Spliceosome-associated protein CWC15 homolog (CWC15) in Bos taurus

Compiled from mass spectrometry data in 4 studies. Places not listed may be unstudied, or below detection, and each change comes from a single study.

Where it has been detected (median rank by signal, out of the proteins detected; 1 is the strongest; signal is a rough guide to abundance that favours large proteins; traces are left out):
soft palate epithelial cells (Bos taurus with Foot-and-mouth disease virus)  #1100 of 2400 (1 study)
testis  #1600 of 4400 (1 study)
MDBK cells  #1500 of 3100 (1 study)
MDBK cells (Bos taurus with Caprine alphaherpesvirus 1)  #1500 of 3100 (1 study)
myoblasts  #1900 of 4800 (1 study)

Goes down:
conventional differentiation medium vs undifferentiated myoblasts in myoblast medium, in primary bovine myoblast lines derived from skeletal muscle and expanded in culture: 1.4-fold (n=2)